I79_007550, Eukaryotic translation initiation factor 3 subunit E in Cricetulus griseus

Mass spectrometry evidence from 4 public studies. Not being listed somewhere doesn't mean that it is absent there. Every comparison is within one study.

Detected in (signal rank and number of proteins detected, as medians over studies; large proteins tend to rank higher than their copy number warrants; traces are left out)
* CHO-K1 cells  no. 440 of 4400 (3 studies, 420 to 610)
* CHO-K1GS cells  no. 580 of 4700 (1 study)

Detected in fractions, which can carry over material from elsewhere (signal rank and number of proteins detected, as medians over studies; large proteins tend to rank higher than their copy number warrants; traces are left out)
* CHO cells, subcellular fractions pooled  no. 1100 of 4600 (1 study)